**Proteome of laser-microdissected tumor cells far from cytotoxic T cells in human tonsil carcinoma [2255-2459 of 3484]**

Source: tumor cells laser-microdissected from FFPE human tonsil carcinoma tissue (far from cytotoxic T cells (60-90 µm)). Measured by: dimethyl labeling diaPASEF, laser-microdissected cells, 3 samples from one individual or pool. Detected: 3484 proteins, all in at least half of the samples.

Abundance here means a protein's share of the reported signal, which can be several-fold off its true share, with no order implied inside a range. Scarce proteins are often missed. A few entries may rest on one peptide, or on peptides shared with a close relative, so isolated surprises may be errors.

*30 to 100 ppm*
* ABCC3, ATP-binding cassette sub-family C member 3
* ABCF3, ATP-binding cassette sub-family F member 3
* ACAD10, Acyl-CoA dehydrogenase family member 10
* ACADS, Short-chain specific acyl-CoA dehydrogenase, mitochondrial
* ACOT2/ACOT1, Acyl-coenzyme A thioesterase 2, mitochondrial
* ACOT9, Acyl-coenzyme A thioesterase 9, mitochondrial
* ADPRS, ADP-ribosylhydrolase ARH3
* ADSL, Adenylosuccinate lyase
* AGFG1, Arf-GAP domain and FG repeat-containing protein 1
* ALDH18A1, Delta-1-pyrroline-5-carboxylate synthase
* ANAPC1, Anaphase-promoting complex subunit 1
* AP3D1, AP-3 complex subunit delta-1
* AP5Z1, AP-5 complex subunit zeta-1
* ARHGAP18, Rho GTPase-activating protein 18
* ARHGEF7, Rho guanine nucleotide exchange factor 7
* ARL6IP4, ADP-ribosylation factor-like protein 6-interacting protein 4
* ARMT1, Damage-control phosphatase ARMT1
* ARPC5L, Actin-related protein 2/3 complex subunit 5-like protein
* ASCC1, Activating signal cointegrator 1 complex subunit 1
* ATOX1, Copper transport protein ATOX1
* BAIAP2, BAR/IMD domain-containing adapter protein 2
* BCL2L11, Bcl-2-like protein 11
* BRK1, Protein BRICK1
* BTAF1, TATA-binding protein-associated factor 172
* CALML5, Calmodulin-like protein 5
* CASP6, Caspase-6
* CCDC9, Coiled-coil domain-containing protein 9
* CDC42EP4, Cdc42 effector protein 4
* CENPB, Major centromere autoantigen B
* CFH, Complement factor H
* COL11A1, Collagen alpha-1(XI) chain
* COPE, Coatomer subunit epsilon
* COPG2, Coatomer subunit gamma-2
* COPS5, COP9 signalosome complex subunit 5
* CPD, Carboxypeptidase D
* CPSF2, Cleavage and polyadenylation specificity factor subunit 2
* CRMP1, Dihydropyrimidinase-related protein 1
* CRYAB, Alpha-crystallin B chain
* CSTF2T, Cleavage stimulation factor subunit 2 tau variant
* CUL1, Cullin-1
* CWC22, Pre-mRNA-splicing factor CWC22 homolog
* DDX6, Probable ATP-dependent RNA helicase DDX6
* DHPS, Deoxyhypusine synthase
* DHRS7B, Dehydrogenase/reductase SDR family member 7B
* DNAJA2, DnaJ homolog subfamily A member 2
* DNM1L, Dynamin-1-like protein
* DOCK6, Dedicator of cytokinesis protein 6
* DOCK8, Dedicator of cytokinesis protein 8
* DPYSL3, Dihydropyrimidinase-related protein 3
* EEA1, Early endosome antigen 1
* EEFSEC, Selenocysteine-specific elongation factor
* EGFR, Epidermal growth factor receptor
* EHHADH, Peroxisomal bifunctional enzyme
* EIF2B5, Translation initiation factor eIF2B subunit epsilon
* EIF5B, Eukaryotic translation initiation factor 5B
* ERCC5, DNA excision repair protein ERCC-5
* ERLEC1, Endoplasmic reticulum lectin 1
* ESD, S-formylglutathione hydrolase
* EXOC2, Exocyst complex component 2
* EXOC8, Exocyst complex component 8
* FAM3C, Protein FAM3C
* FERMT3, Fermitin family homolog 3
* FGA, Fibrinogen alpha chain
* FNBP4, Formin-binding protein 4
* GATAD2A, Transcriptional repressor p66-alpha
* GCC2, GRIP and coiled-coil domain-containing protein 2
* GCDH, Glutaryl-CoA dehydrogenase, mitochondrial
* GFM1, Elongation factor G, mitochondrial
* GGA1, ADP-ribosylation factor-binding protein GGA1
* GIGYF2, GRB10-interacting GYF protein 2
* GLA, Alpha-galactosidase A
* GNE, Bifunctional UDP-N-acetylglucosamine 2-epimerase/N-acetylmannosamine kinase
* GOLT1B, Vesicle transport protein GOT1B
* GRWD1, Glutamate-rich WD repeat-containing protein 1
* GSTM3, Glutathione S-transferase Mu 3
* GTF3C4, General transcription factor 3C polypeptide 4
* GTPBP8, GTP-binding protein 8
* HNRNPLL, Heterogeneous nuclear ribonucleoprotein L-like
* HS2ST1, Heparan sulfate 2-O-sulfotransferase 1
* IDE, Insulin-degrading enzyme
* IFITM1/IFITM3/IFITM2, Interferon-induced transmembrane protein 1
* ILK, Scaffold protein ILK
* IPO4, Importin-4
* IRF6, Interferon regulatory factor 6
* IRGQ, Immunity-related GTPase family Q protein
* ITCH, E3 ubiquitin-protein ligase Itchy homolog
* JUN, Transcription factor Jun
* KDM5A, Lysine-specific demethylase 5A
* LAMB2, Laminin subunit beta-2
* LHPP, Phospholysine phosphohistidine inorganic pyrophosphate phosphatase
* LNPEP, Leucyl-cystinyl aminopeptidase
* LRRC14, Leucine-rich repeat-containing protein 14
* LRRFIP2, Leucine-rich repeat flightless-interacting protein 2
* LSP1, Lymphocyte-specific protein 1
* LZTFL1, Leucine zipper transcription factor-like protein 1
* MAP1S, Microtubule-associated protein 1S
* MAP2K1, Dual specificity mitogen-activated protein kinase kinase 1
* MAP2K3, Dual specificity mitogen-activated protein kinase kinase 3
* MAP3K6, Mitogen-activated protein kinase kinase kinase 6
* MATN2, Matrilin-2
* MCAM, Cell surface glycoprotein MUC18
* MECP2, Methyl-CpG-binding protein 2
* MECR, Enoyl-[acyl-carrier-protein] reductase, mitochondrial
* MIDEAS, Mitotic deacetylase-associated SANT domain protein
* MIER1, Mesoderm induction early response protein 1
* MRPL11, Large ribosomal subunit protein uL11m
* MRPL40, Large ribosomal subunit protein mL40
* MRTFB, Myocardin-related transcription factor B
* MTHFD1L, Monofunctional C1-tetrahydrofolate synthase, mitochondrial
* MTHFD2, Bifunctional methylenetetrahydrofolate dehydrogenase/cyclohydrolase, mitochondrial
* MYG1, MYG1 exonuclease
* NAB2, NGFI-A-binding protein 2
* NCBP1, Nuclear cap-binding protein subunit 1
* NCLN, BOS complex subunit NCLN
* NCOA7, Nuclear receptor coactivator 7
* NDE1, Nuclear distribution protein nudE homolog 1
* NDUFA10, NADH dehydrogenase [ubiquinone] 1 alpha subcomplex subunit 10, mitochondrial
* NEK9, Serine/threonine-protein kinase Nek9
* NELFA, Negative elongation factor A
* NMD3, 60S ribosomal export protein NMD3
* NMI, N-myc-interactor
* NR2F1/NR2F2, COUP transcription factor 1
* NUCB2, Nucleobindin-2
* OSGEP, tRNA N6-adenosine threonylcarbamoyltransferase
* PADI3, Protein-arginine deiminase type-3
* PAFAH1B1, Platelet-activating factor acetylhydrolase IB subunit beta
* PARP9, Protein mono-ADP-ribosyltransferase PARP9
* PBK, Lymphokine-activated killer T-cell-originated protein kinase
* PCCA, Propionyl-CoA carboxylase alpha chain, mitochondrial
* PCMT1, Protein-L-isoaspartate(D-aspartate) O-methyltransferase
* PEPD, Xaa-Pro dipeptidase
* PIP4K2C, Phosphatidylinositol 5-phosphate 4-kinase type-2 gamma
* PITRM1, Presequence protease, mitochondrial
* PLCB3, 1-phosphatidylinositol 4,5-bisphosphate phosphodiesterase beta-3
* PLTP, Phospholipid transfer protein
* POLD2, DNA polymerase delta subunit 2
* PPIE, Peptidyl-prolyl cis-trans isomerase E
* PPP2R5E, Serine/threonine-protein phosphatase 2A 56 kDa regulatory subunit epsilon isoform
* PRPF3, U4/U6 small nuclear ribonucleoprotein Prp3
* PRPSAP2, Phosphoribosyl pyrophosphate synthase-associated protein 2
* PRUNE1, Exopolyphosphatase PRUNE1
* PSMB5, Proteasome subunit beta type-5
* PTK7, Inactive tyrosine-protein kinase 7
* PTPN11, Tyrosine-protein phosphatase non-receptor type 11
* PTPN12, Tyrosine-protein phosphatase non-receptor type 12
* PTPN23, Tyrosine-protein phosphatase non-receptor type 23
* PTPRA, Receptor-type tyrosine-protein phosphatase alpha
* PURB, Transcriptional regulator protein Pur-beta
* PYGL, Glycogen phosphorylase, liver form
* RAD50, DNA repair protein RAD50
* RASAL3, RAS protein activator like-3
* RBM25, RNA-binding protein 25
* RBM28, RNA-binding protein 28
* RCN2, Reticulocalbin-2
* RHOG, Rho-related GTP-binding protein RhoG
* RIMOC1, RAB7A-interacting MON1-CCZ1 complex subunit 1
* RNF130, E3 ubiquitin-protein ligase RNF130
* RNF31, E3 ubiquitin-protein ligase RNF31
* RPL35, Large ribosomal subunit protein uL29
* RSRC2, Arginine/serine-rich coiled-coil protein 2
* SAP30BP, SAP30-binding protein
* SCFD1, Sec1 family domain-containing protein 1
* SCPEP1, Retinoid-inducible serine carboxypeptidase
* SEC63, Translocation protein SEC63 homolog
* SELENOH, Selenoprotein H
* SEPTIN6, Septin-6
* SERPINB13, Serpin B13
* SH3BGRL, Adapter SH3BGRL
* SH3KBP1, SH3 domain-containing kinase-binding protein 1
* SLC35F6, Solute carrier family 35 member F6
* SLFN11, Schlafen family member 11
* SLK, STE20-like serine/threonine-protein kinase
* SP100, Nuclear autoantigen Sp-100
* SRCAP, Helicase SRCAP
* SRP68, Signal recognition particle subunit SRP68
* STK38, Serine/threonine-protein kinase 38
* STRN, Striatin
* SUN2, SUN domain-containing protein 2
* SYK, Tyrosine-protein kinase SYK
* TBCD, Tubulin-specific chaperone D
* TFIP11, Tuftelin-interacting protein 11
* TIGAR, Fructose-2,6-bisphosphatase TIGAR
* TLE3, Transducin-like enhancer protein 3
* TLR3, Toll-like receptor 3
* TMX4, Thioredoxin-related transmembrane protein 4
* TOM1, Target of Myb1 membrane trafficking protein
* TONSL, Tonsoku-like protein
* TRIM21, E3 ubiquitin-protein ligase TRIM21
* TRIM22, E3 ubiquitin-protein ligase TRIM22
* TRIR, Telomerase RNA component interacting RNase
* TSFM, Elongation factor Ts, mitochondrial
* TSNAX, Translin-associated protein X
* TUBGCP2, Gamma-tubulin complex component 2
* TUBGCP4, Gamma-tubulin complex component 4
* TYMS, Thymidylate synthase
* UACA, Uveal autoantigen with coiled-coil domains and ankyrin repeats
* UBE3A, Ubiquitin-protein ligase E3A
* USP48, Ubiquitin carboxyl-terminal hydrolase 48
* VAV2, Guanine nucleotide exchange factor VAV2
* VBP1, Prefoldin subunit 3
* WDR12, Ribosome biogenesis protein WDR12
* YBX3, Y-box-binding protein 3
* ZC3HAV1, Zinc finger CCCH-type antiviral protein 1
* ZNF185, Zinc finger protein 185
* ZPR1, Zinc finger protein ZPR1